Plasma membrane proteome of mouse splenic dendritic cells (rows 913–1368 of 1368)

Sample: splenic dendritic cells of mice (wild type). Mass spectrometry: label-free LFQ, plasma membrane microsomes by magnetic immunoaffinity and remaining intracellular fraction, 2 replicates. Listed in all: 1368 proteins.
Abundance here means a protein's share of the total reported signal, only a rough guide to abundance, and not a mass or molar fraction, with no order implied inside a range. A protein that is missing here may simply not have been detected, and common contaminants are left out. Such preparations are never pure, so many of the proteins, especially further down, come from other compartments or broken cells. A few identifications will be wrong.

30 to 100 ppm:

| gene | accession | usual location |
| --- | --- | --- |
| Abcd1 | P48410 | peroxisome and mitochondrion |
| Abhd12 | Q99LR1 | endoplasmic reticulum and mitochondrion |
| Acsl4 | Q9QUJ7 | mitochondrion and peroxisome |
| Adgre1 | Q61549 | cell membrane |
| Agps | Q8C0I1 | peroxisome |
| Akap13 | E9Q394 | cytoplasm and cytosol |
| Ankrd44 | B2RXR6 |  |
| Anxa1 | P10107 | nucleus and cytoplasm |
| Ap3b1 | Q9Z1T1 | cytoplasmic vesicle and clathrin-coated vesicle membrane |
| Arf4 | P61750 | Golgi and membrane |
| Ass1 | P16460 | cytoplasm and cytosol |
| Atp5mk | Q78IK2 | mitochondrion |
| Atp6v0a2 | P15920 | cell membrane and endosome membrane |
| Bin2 | D3Z6Q9 | cytoplasm and cell projection |
| Bpnt2 | Q80V26 | Golgi |
| Brk1 | Q91VR8 | cytoplasm and cytoskeleton |
| Cadm3 | Q99N28 | cell membrane and cell junction |
| Cct2 | P80314 | cytoplasm |
| Cd40 | P27512 | cell membrane and secreted |
| Cd5 | P13379 | cell membrane |
| Cdc5l | Q6A068 | nucleus and cytoplasm |
| Clptm1 | Q8VBZ3 | membrane |
| Clta | O08585 | cytoplasmic vesicle membrane and membrane |
| Cnnm4 | Q69ZF7 | cell membrane |
| Dek | Q7TNV0 | nucleus |
| Dipk1a | Q9D6I7 | endoplasmic reticulum |
| Dock7 | Q8R1A4 | cell projection and axon |
| Dpm1 | O70152 | endoplasmic reticulum |
| Eif2s2 | Q99L45 | cytoplasm and cytosol |
| Eif2s3x/Eif2s3y | Q9Z0N1 | cytoplasm and cytosol |
| Eif3b | Q8JZQ9 | cytoplasm and stress granule |
| Eif3m | Q99JX4 | cytoplasm |
| Emc1 | Q8C7X2 | endoplasmic reticulum |
| Emc2 | Q9CRD2 | endoplasmic reticulum |
| Emd | O08579 | nucleus |
| Eps8 | Q08509 | cytoplasm and cell cortex |
| Erap1 | Q9EQH2 | endoplasmic reticulum |
| Etfa | Q99LC5 | mitochondrion |
| Ewsr1 | Q61545 | nucleus and cytoplasm |
| Exoc4 | O35382 | midbody and midbody ring |
| Exoc7 | O35250 | cytoplasm and cytosol |
| Exoc8 | Q6PGF7 | cytoplasm and perinuclear region |
| Ezr | P26040 | apical cell membrane and cell projection |
| Fbxl20 | Q9CZV8 | cytoplasm |
| Glipr1 | Q9CWG1 | membrane |
| Gosr1 | O88630 | Golgi |
| Hexb | P20060 | lysosome and cytoplasmic vesicle |
| Hmgcl | P38060 | mitochondrion and peroxisome |
| Hnrnpa1 | P49312 | nucleus and cytoplasm |
| Hsdl2 | Q2TPA8 | peroxisome and mitochondrion |
| Il3ra | P26952 | cell membrane and endomembrane system |
| Ilf3 | Q9Z1X4 | nucleus and nucleolus |
| Irf8 | P23611 | nucleus and cytoplasm |
| Kars1 | Q99MN1 | cytoplasm and cytosol |
| Kctd12 | Q6WVG3 | presynaptic cell membrane and postsynaptic cell membrane |
| Lipe | P54310 | cell membrane and membrane |
| Lonp1 | Q8CGK3 | mitochondrion |
| Lpcat1 | Q3TFD2 | endoplasmic reticulum and Golgi |
| Lrrc1 | Q80VQ1 | cytoplasm and membrane |
| Lrrc8c | Q8R502 | cell membrane and endoplasmic reticulum |
| Ly6c2/Ly6c1 | P0CW03 | cell membrane |
| Ly86 | O88188 | secreted and extracellular space |
| Man1a1 | P45700 | Golgi |
| Man1a2 | P39098 | Golgi |
| Mars1 | Q68FL6 | cytoplasm and cytosol |
| Me2 | Q99KE1 | mitochondrion |
| Mob1a/Mob1b | Q921Y0 |  |
| Ms4a1 | P19437 | cell membrane |
| Ms4a6c | Q99N08 | membrane |
| Ncl | P09405 | nucleus and nucleolus |
| Ndufa12 | Q7TMF3 | mitochondrion |
| Ndufa8 | Q9DCJ5 | mitochondrion |
| Ndufb6 | Q3UIU2 | mitochondrion |
| Ndufs8 | Q8K3J1 | mitochondrion |
| Ndufv2 | Q9D6J6 | mitochondrion |
| Nomo1 | Q6GQT9 | endoplasmic reticulum |
| Nptn | P97300 | cell membrane and postsynaptic density |
| Opa1 | P58281 | mitochondrion |
| Osbpl8 | B9EJ86 | endoplasmic reticulum and nucleus |
| Pccb | Q99MN9 | mitochondrion |
| Pdha1 | P35486 | mitochondrion |
| Pfn1 | P62962 | cytoplasm and cytoskeleton |
| Pip4p1 | Q3TWL2 | late endosome membrane and lysosome |
| Plscr1 | Q9JJ00 | cell membrane and nucleus |
| Ppt1 | O88531 | lysosome and secreted |
| Prex1 | Q69ZK0 | cytoplasm and cytosol |
| Prg2 | Q61878 | secreted |
| Prpf38a | Q4FK66 | nucleus |
| Prpf4 | Q9DAW6 | nucleus |
| Prpf40a | Q9R1C7 | nucleus |
| Psma2 | P49722 | cytoplasm and nucleus |
| Psmc1 | P62192 | cytoplasm and nucleus |
| Psmd1 | Q3TXS7 |  |
| Ptbp3 | Q8BHD7 |  |
| Pycr2 | Q922Q4 | cytoplasm and mitochondrion |
| Qars1 | Q8BML9 | cytoplasm and cytosol |
| Rab27a/Rab27b | Q9ERI2 | membrane and melanosome |
| Rab31/Rab22a | Q921E2 | early endosome and Golgi |
| Rangap1 | P46061 | cytoplasm and nucleus |
| Rbm8a | Q9CWZ3 | nucleus and cytoplasm |
| Rpsa | P14206 | cell membrane and cytoplasm |
| Rras | P10833 | cell membrane |
| Ruvbl2 | Q9WTM5 | nucleus and nucleoplasm |
| Safb/Safb2 | D3YXK2 | nucleus |
| Sdhb | Q9CQA3 | mitochondrion |
| Sec11c | Q9D8V7 | endoplasmic reticulum |
| Sec23b | Q9D662 | cytoplasmic vesicle and copii-coated vesicle membrane |
| Skap2 | Q3UND0 | cytoplasm |
| Slc16a3 | P57787 | cell membrane and basolateral cell membrane |
| Slc2a1 | P17809 | cell membrane and photoreceptor inner segment |
| Slc30a5 | Q8R4H9 | Golgi and cytoplasmic vesicle |
| Slc9a1 | Q61165 | cell membrane and basolateral cell membrane |
| Snrnp40 | Q6PE01 | nucleus |
| Snrpf | P62307 | cytoplasm and cytosol |
| Sp100 | O35892 | nucleus and pml body |
| Spcs1 | Q9D958 | endoplasmic reticulum |
| Sptlc2 | P97363 | endoplasmic reticulum |
| Ssb | P32067 | nucleus |
| Stim1 | P70302 | cell membrane and endoplasmic reticulum |
| Stk24/Stk26/Stk25 | Q99KH8 | cytoplasm and nucleus |
| Stk4 | Q9JI11 | cytoplasm and nucleus |
| Stx6 | Q9JKK1 | Golgi and recycling endosome membrane |
| Syncrip | Q7TMK9 | nucleus and nucleoplasm |
| Taldo1 | Q93092 | nucleus and cytoplasm |
| Thrap3 | Q569Z6 | nucleus and nucleoplasm |
| Timm44 | O35857 | mitochondrion |
| Tmem126a | Q9D8Y1 | mitochondrion |
| Tram1 | Q91V04 | endoplasmic reticulum |
| Trap1 | Q9CQN1 | mitochondrion |
| Ttc7a | Q8BGB2 | cytoplasm and cell membrane |
| Ttn | A2ASS6 | cytoplasm and nucleus |
| Ufl1 | Q8CCJ3 | endoplasmic reticulum and cytoplasm |
| Usp39 | Q3TIX9 | nucleus |
| Vav1 | P27870 |  |
| Vps35 | Q9EQH3 | cytoplasm and membrane |
| Vrk2 | Q8BN21 | cytoplasm and endoplasmic reticulum |
| Xpo1 | Q6P5F9 | cytoplasm and nucleus |
| Ywhaq | P68254 | cytoplasm |

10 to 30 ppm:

| symbol | protein id | usual location |
| --- | --- | --- |
| Aaas | P58742 | nucleus and nuclear pore complex |
| Abcf1 | Q6P542 | cytoplasm and nucleus |
| Abcg3 | Q99P81 | membrane |
| Abr | Q5SSL4 | cell projection and dendritic spine |
| Acsl1 | P41216 | mitochondrion and peroxisome |
| Actl6a | Q9Z2N8 | nucleus |
| Adam8 | Q05910 | membrane |
| Adcy7 | P51829 | membrane |
| Add3 | Q9QYB5 | cytoplasm and cytoskeleton |
| Adpgk | Q8VDL4 | secreted |
| Agpat1 | O35083 | endoplasmic reticulum |
| Agpat3 | Q9D517 | endoplasmic reticulum and nucleus |
| Aldh6a1 | Q9EQ20 | mitochondrion |
| Alg5 | Q9DB25 | endoplasmic reticulum |
| Anxa5 | P48036 |  |
| Api5 | O35841 | nucleus and cytoplasm |
| Apool | Q78IK4 | mitochondrion |
| Arhgap18 | Q8K0Q5 | cytoplasm |
| Arl1 | P61211 | Golgi and membrane |
| Arl8a | Q8VEH3 | late endosome membrane and lysosome |
| Armc10 | Q9D0L7 | endoplasmic reticulum and mitochondrion |
| Atp2c1 | Q80XR2 | Golgi |
| Atp6v0d1 | P51863 | membrane and lysosome |
| Atp6v1a | P50516 | cytoplasm and cytosol |
| B3galt6 | Q91Z92 | Golgi |
| B3gat3 | P58158 | Golgi |
| Baiap2 | Q8BKX1 | cytoplasm and membrane |
| Bcas2 | Q9D287 | nucleus and nucleolus |
| Bcl2l13 | P59017 | mitochondrion |
| Bmp2k | Q91Z96 | nucleus |
| Btk | P35991 | cytoplasm and cell membrane |
| Cad | B2RQC6 | cytoplasm and nucleus |
| Cant1 | Q8VCF1 | endoplasmic reticulum and Golgi |
| Capn1 | O35350 | cytoplasm and cell membrane |
| Capn2 | O08529 | cytoplasm and cell membrane |
| Ccar1 | Q8CH18 | cytoplasm and perinuclear region |
| Cd207 | Q8VBX4 | membrane |
| Cd209b | Q8CJ91 | membrane |
| Cd4 | P06332 | cell membrane |
| Cd86 | P42082 | cell membrane |
| Cdc37 | Q61081 | cytoplasm |
| Chil3 | O35744 | secreted and rough endoplasmic reticulum lumen |
| Cope | O89079 | cytoplasm and Golgi |
| Coro7 | Q9D2V7 | Golgi and cytoplasmic vesicle |
| Cox6b1 | P56391 | mitochondrion |
| Cpsf6 | Q6NVF9 | nucleus and nucleoplasm |
| Csgalnact2 | Q8C1F4 | Golgi |
| Csnk1a1 | Q8BK63 | cytoplasm and cytoskeleton |
| Csnk1g1 | Q8BTH8 | cytoplasm |
| Csnk2b | P67871 | nucleus |
| Ctsb | P10605 | lysosome and melanosome |
| Ctsd | P18242 | lysosome and melanosome |
| Cyria | Q8BHZ0 | membrane |
| Cyth4 | Q80YW0 | cell membrane |
| Daglb | Q91WC9 | cell membrane |
| Ddrgk1 | Q80WW9 | endoplasmic reticulum |
| Ddx19a | Q61655 | cytoplasm and nucleus |
| Ddx6 | P54823 | cytoplasm and p-body |
| Derl1 | Q99J56 | endoplasmic reticulum |
| Dhrs4 | Q99LB2 | peroxisome |
| Dld | O08749 | mitochondrion and nucleus |
| Dsp | E9Q557 | cell junction and desmosome |
| Eef1d | P57776 | nucleus |
| Eif3f | Q9DCH4 | cytoplasm |
| Eif4g1 | Q6NZJ6 | cytoplasm and nucleus |
| Elovl1 | Q9JLJ5 | endoplasmic reticulum |
| Enpp4 | Q8BTJ4 | cell membrane |
| Eps15l1 | Q60902 | cell membrane and nucleus |
| Ergic2 | Q9CR89 | endoplasmic reticulum and Golgi |
| Ergic3 | Q9CQE7 | endoplasmic reticulum and Golgi |
| Etfb | Q9DCW4 | mitochondrion |
| Etfdh | Q921G7 | mitochondrion |
| Exoc1 | Q8R3S6 | midbody and midbody ring |
| Exoc3 | Q6KAR6 | cytoplasm and perinuclear region |
| Exoc5 | Q3TPX4 | cytoplasm and midbody |
| Exoc6 | Q8R313 | cytoplasm and perinuclear region |
| Faf2 | Q3TDN2 | cytoplasm and lipid droplet |
| Fam3c | Q91VU0 | secreted and cytoplasmic vesicle |
| Fdxr | Q61578 | mitochondrion |
| Fh | P97807 | mitochondrion and cytoplasm |
| Fkbp8 | O35465 | mitochondrion |
| Glce | Q9EPS3 | Golgi |
| Gm2a | Q60648 | lysosome |
| Gna11 | P21278 | cell membrane and cytoplasm |
| Golph3/Golph3l | Q9CRA5 | Golgi and mitochondrion |
| Gpr171 | Q8BG55 | cell membrane |
| Gramd4 | Q8CB44 | mitochondrion and endoplasmic reticulum |
| Gsn | P13020 | cytoplasm and cytoskeleton |
| Gzma | P11032 | secreted and cytoplasmic granule |
| Hacd3 | Q8K2C9 | endoplasmic reticulum |
| Hba | P01942 |  |
| Hcls1 | P49710 | mitochondrion |
| Hip1r | Q9JKY5 | cytoplasm and perinuclear region |
| Hspa4 | Q61316 | cytoplasm |
| Hspe1 | Q64433 | mitochondrion |
| Icoslg | Q9JHJ8 | cell membrane |
| Il10rb | Q61190 | membrane |
| Ilf2 | Q9CXY6 | nucleus and nucleolus |
| Impa1 | O55023 | cytoplasm |
| Itga5 | P11688 | cell membrane and cell junction |
| Itgav | P43406 | cell membrane and cell junction |
| Itgb7 | P26011 | cell membrane |
| Itsn2/Itsn1 | Q9Z0R6 | cytoplasm |
| Jaml | Q80UL9 | cell membrane and cell junction |
| Kiaa2013 | Q91X21 | membrane |
| Kpna3 | O35344 | cytoplasm and nucleus |
| Krit1 | Q6S5J6 | cytoplasm and cytoskeleton |
| Lamp1 | P11438 | lysosome and endosome membrane |
| Lamtor2 | Q9JHS3 | late endosome membrane and lysosome |
| Lat2 | Q9JHL0 | cell membrane |
| Lin7c | O88952 | cell membrane and basolateral cell membrane |
| Lipa | Q9Z0M5 | lysosome |
| Lrrfip1 | Q3UZ39 | nucleus and cytoplasm |
| Lypla2 | Q9WTL7 | cytoplasm |
| Magoh/Magohb | P61327 | nucleus and cytoplasm |
| Map4k1 | P70218 |  |
| Map4k4 | P97820 | cytoplasm |
| Mapk1/Mapk3 | P63085 | cytoplasm and cytoskeleton |
| Mavs | Q8VCF0 | mitochondrion and peroxisome |
| Mcm3 | P25206 | nucleus and chromosome |
| Mcm5 | P49718 | nucleus and chromosome |
| Mdh1 | P14152 | cytoplasm and cytosol |
| Mfsd10 | Q9D2V8 | nucleus and cell membrane |
| Mpdu1 | Q9R0Q9 | membrane |
| Mpp1 | P70290 | cell membrane and cell projection |
| Mras | O08989 | cell membrane |
| Mtnd4 | P03911 | mitochondrion |
| Mtx1 | P47802 | mitochondrion |
| Mvp | Q9EQK5 | cytoplasm and nucleus |
| Myof | Q69ZN7 | cell membrane and nucleus |
| Naalad2 | Q9CZR2 | cell membrane |
| Nagpa | Q8BJ48 | Golgi |
| Napsa | O09043 | secreted |
| Nbea | Q9EPN1 | membrane and endomembrane system |
| Nceh1 | Q8BLF1 | cell membrane and microsome |
| Nckipsd | Q9ESJ4 | nucleus |
| Ndufab1 | Q9CR21 | mitochondrion |
| Ndufb1 | P0DN34 | mitochondrion |
| Ndufb3 | Q9CQZ6 | mitochondrion |
| Ndufb7 | Q9CR61 | mitochondrion |
| Ndufb8 | Q9D6J5 | mitochondrion |
| Ndufb9 | Q9CQJ8 | mitochondrion |
| Ndufs4 | Q9CXZ1 | mitochondrion |
| Ndufs7 | Q9DC70 | mitochondrion |
| Nfam1 | Q8R4V1 | cell membrane |
| Nhp2 | Q9CRB2 | nucleus and nucleolus |
| Nxf1 | Q99JX7 | nucleus and nucleoplasm |
| Oxct1 | Q9D0K2 | mitochondrion |
| Oxsr1 | Q6P9R2 | cytoplasm |
| P2ry14 | Q9ESG6 | cell membrane |
| Pabpc1 | P29341 | cytoplasm and stress granule |
| Parp9 | Q8CAS9 | cytoplasm and cytosol |
| Pdcd10 | Q8VE70 | cytoplasm and Golgi |
| Picalm | Q7M6Y3 | cell membrane and membrane |
| Pigs | Q6PD26 | endoplasmic reticulum |
| Pip5k1c | O70161 | cell membrane and endomembrane system |
| Pmpcb | Q9CXT8 | mitochondrion |
| Pnn | O35691 | nucleus and cell junction |
| Polr2b | Q8CFI7 | nucleus |
| Ppil4 | Q9CXG3 | nucleus |
| Ppp2r5a | Q6PD03 | cytoplasm and nucleus |
| Ppp2r5e | Q61151 | cytoplasm |
| Prdx5 | P99029 | mitochondrion and cytoplasm |
| Prkacb/Prkaca | P68181 | cytoplasm and cell membrane |
| Prkcb/Prkca | P68404 | cytoplasm and nucleus |
| Prmt1 | Q9JIF0 | nucleus and nucleoplasm |
| Procr | Q64695 | membrane |
| Psmb8 | P28063 | cytoplasm and nucleus |
| Psmd11 | Q8BG32 |  |
| Rab11fip1 | Q9D620 | recycling endosome and cytoplasmic vesicle |
| Rab3d | P35276 | cell membrane |
| Rab5b | P61021 | cell membrane and early endosome membrane |
| Rab9a | Q9R0M6 | cell membrane and endoplasmic reticulum |
| Rbm14 | Q8C2Q3 | nucleus and nucleolus |
| Rbm22 | Q8BHS3 | nucleus and cytoplasm |
| Rbm5 | Q91YE7 | nucleus |
| Rdh11 | Q9QYF1 | endoplasmic reticulum |
| Rdx | P26043 | cell membrane and cytoplasm |
| Rfc3 | Q8R323 | nucleus |
| Rfc5 | Q9D0F6 | nucleus |
| Rheb | Q921J2 | endomembrane system and lysosome |
| Rnh1 | Q91VI7 | cytoplasm and nucleus |
| Rock2 | P70336 | cytoplasm and cell membrane |
| Rpl37a | P61514 | cytoplasm |
| Rpl38 | Q9JJI8 | cytoplasm |
| Rps15 | P62843 | cytoplasm |
| Sar1a/Sar1b | P36536 | endoplasmic reticulum and Golgi |
| Sart1 | Q9Z315 | nucleus |
| Sdf2l1 | Q9ESP1 | endoplasmic reticulum |
| Sdhc | Q9CZB0 | mitochondrion |
| Sec62 | Q8BU14 | endoplasmic reticulum |
| Septin2 | P42208 | cytoplasm and cytoskeleton |
| Sgpp1 | Q9JI99 | endoplasmic reticulum and cell membrane |
| Shkbp1 | Q6P7W2 | lysosome |
| Siglec10 | Q80ZE3 | cell membrane |
| Sigmar1 | O55242 | nucleus and cytoplasmic vesicle |
| Skp1 | Q9WTX5 |  |
| Sla | Q60898 | cytoplasm and endosome |
| Slc12a6/Slc12a4 | Q924N4 | cell membrane and basolateral cell membrane |
| Slc25a1 | Q8JZU2 | mitochondrion |
| Slc2a3 | P32037 | cell membrane and perikaryon |
| Slc38a10 | Q5I012 | membrane |
| Slc4a2 | P13808 | apical cell membrane and basolateral cell membrane |
| Slc7a6 | Q8BGK6 | cell membrane |
| Slc8a1 | P70414 | cell membrane |
| Slk | O54988 | cytoplasm |
| Smc1a | Q9CU62 | nucleus and chromosome |
| Smc4 | Q8CG47 | nucleus and cytoplasm |
| Snx1 | Q9WV80 | endosome membrane and Golgi |
| Snx2 | Q9CWK8 | early endosome membrane and cell projection |
| Soat1 | Q61263 | endoplasmic reticulum |
| Spg21 | Q9CQC8 | cytoplasm |
| Sqstm1 | Q64337 | cytoplasmic vesicle and autophagosome |
| Srsf10 | Q9R0U0 | nucleus |
| Srsf2 | Q62093 | nucleus and nucleoplasm |
| Srsf6 | Q3TWW8 | nucleus |
| Stat2 | Q9WVL2 | cytoplasm and nucleus |
| Stx16 | Q8BVI5 | Golgi |
| Stx8 | O88983 | membrane |
| Tecr | Q9CY27 | endoplasmic reticulum |
| Thoc5 | Q8BKT7 | nucleus and cytoplasm |
| Tial1/Tia1 | P70318 | nucleus and cytoplasm |
| Tkt | P40142 |  |
| Tmem167a | Q9CR64 | Golgi |
| Tmem168 | Q91VX9 | nucleus |
| Tmem33 | Q9CR67 | endoplasmic reticulum and melanosome |
| Tmem87a | Q8BXN9 | cell membrane and Golgi |
| Trappc5 | Q9CQA1 | Golgi and endoplasmic reticulum |
| Trex1 | Q91XB0 | nucleus and cytoplasm |
| Trim14 | Q8BVW3 | mitochondrion and cytoplasmic vesicle |
| Trim25 | Q61510 | cytoplasm and stress granule |
| Tspan14 | Q8QZY6 | cell membrane |
| Tubgcp2 | Q921G8 | cytoplasm and cytoskeleton |
| U2surp | Q6NV83 | nucleus |
| Ube2d3/Ube2d2/Ube2d2b | P61079 | cell membrane and endosome membrane |
| Ubtf | P25976 | nucleus and nucleolus |
| Uqcrb | Q9D855 | mitochondrion |
| Usp12/Usp46 | Q9D9M2 | nucleus and cytoplasm |
| Usp18 | Q9WTV6 |  |
| Uxs1 | Q91XL3 | Golgi |
| Vac14 | Q80WQ2 | endosome membrane and microsome membrane |
| Vkorc1l1 | Q6TEK5 | endoplasmic reticulum |
| Vrk3 | Q8K3G5 | nucleus and cytoplasm |
| Vwa5a | Q99KC8 |  |
| Zc3hav1 | Q3UPF5 | cytoplasm and nucleus |
| Zdhhc20 | Q5Y5T1 | Golgi and cell membrane |
| Zdhhc21 | Q9D270 | Golgi and cell membrane |
| Zdhhc3 | Q8R173 | Golgi |
| Zfpl1 | Q9DB43 | Golgi |
| Zmpste24 | Q80W54 | endoplasmic reticulum and nucleus |

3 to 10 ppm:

| symbol | protein id | usual location |
| --- | --- | --- |
| Add1 | Q9QYC0 | cytoplasm and cytoskeleton |
| Ahsa1 | Q8BK64 | cytoplasm and cytosol |
| Arap1 | Q4LDD4 | cytoplasm and Golgi |
| Arglu1 | Q3UL36 | nucleus and chromosome |
| Arrb2 | Q91YI4 | cytoplasm and nucleus |
| Camk1d/Camk1 | Q8BW96 | cytoplasm and nucleus |
| Camk2d/Camk2a/Camk2g/… | Q6PHZ2 | cell membrane and sarcolemma |
| Ccdc88b | Q4QRL3 | membrane and cytoplasm |
| Cd14 | P10810 | cell membrane and secreted |
| Cd22 | P35329 | cell membrane |
| Cd300lf | Q6SJQ7 | cell membrane |
| Chtop | Q9CY57 | nucleus and nucleolus |
| Cnnm3 | Q32NY4 | cell membrane |
| Copg1 | Q9QZE5 | cytoplasm and cytosol |
| Def6 | Q8C2K1 | cytoplasm and cell membrane |
| Dnajc7 | Q9QYI3 | cytoplasm and nucleus |
| Dnm1l | Q8K1M6 | cytoplasm and cytosol |
| Dock4 | P59764 | cell membrane and cytoplasm |
| Dtx3l | Q3UIR3 | cytoplasm and nucleus |
| Elp1 | Q7TT37 | cytoplasm and nucleus |
| Fis1 | Q9CQ92 | mitochondrion and peroxisome |
| Glipr2 | Q9CYL5 | Golgi |
| Il16 | O54824 | secreted and cytoplasm |
| Ipo7 | Q9EPL8 | cytoplasm and nucleus |
| Limd1 | Q9QXD8 | cytoplasm and nucleus |
| Lpar6 | Q8BMC0 | cell membrane |
| Lpcat2 | Q8BYI6 | endoplasmic reticulum and Golgi |
| Marchf1 | Q6NZQ8 | cytoplasmic vesicle membrane and late endosome membrane |
| Mfap1b/Mfap1a | C0HKD9 | nucleus |
| Mrps33 | Q9D2R8 | mitochondrion |
| Mthfd1 | Q922D8 | cytoplasm |
| Napg | Q9CWZ7 | membrane and Golgi |
| Nipsnap2 | O55126 | mitochondrion and cytoplasm |
| Otub1 | Q7TQI3 | cytoplasm |
| Pcyox1 | Q9CQF9 | lysosome |
| Piezo1 | E2JF22 | endoplasmic reticulum and cell membrane |
| Pigu | Q8K358 | endoplasmic reticulum |
| Plcb2 | A3KGF7 |  |
| Pon2 | Q62086 | membrane |
| Ppih | Q9D868 | nucleus and cytoplasm |
| Pstpip1 | P97814 | cytoplasm and perinuclear region |
| Puf60 | Q3UEB3 | nucleus |
| Rasal3 | Q8C2K5 | cytoplasm and cell cortex |
| Retreg3 | Q9CQV4 | endoplasmic reticulum |
| Rps23 | P62267 | cytoplasm and cytosol |
| Sipa1l1 | Q8C0T5 | cytoplasm and cytoskeleton |
| Slc33a1 | Q99J27 | endoplasmic reticulum |
| Slc35a1 | Q61420 | Golgi |
| Slc35e1 | Q8CD26 | membrane |
| Slc39a10 | Q6P5F6 | cell membrane and apical cell membrane |
| Slc4a1 | P04919 | cell membrane and basolateral cell membrane |
| Srgap2/Srgap1 | Q91Z67 | cell membrane and cell projection |
| Srp54 | P14576 | nucleus and cytoplasm |
| Srrt | Q99MR6 | nucleus and nucleoplasm |
| Srsf7 | Q8BL97 | nucleus and cytoplasm |
| Tbc1d10b | Q8BHL3 | cytoplasm |
| Tfip11 | Q9ERA6 | cytoplasm and nucleus |
| Tgm2 | P21981 | cytoplasm and cytosol |
| Trappc3 | O55013 | Golgi and endoplasmic reticulum |
| Uqcrh | P99028 | mitochondrion |
| Usp6nl | Q80XC3 | Golgi and cytoplasmic vesicle |

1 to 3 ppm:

| symbol | accession | usual location |
| --- | --- | --- |
| Galnt10 | Q6P9S7 | Golgi |
| Pygb/Pygm/Pygl | Q8CI94 |  |
| Rab19 | P35294 | cell membrane |
| Stag2 | O35638 | nucleus and chromosome |
| Taco1 | Q8K0Z7 | mitochondrion |
| Tbc1d4 | Q8BYJ6 | cytoplasm |

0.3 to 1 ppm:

| gene | protein id | usual location |
| --- | --- | --- |
| Mrps15 | Q9DC71 | mitochondrion |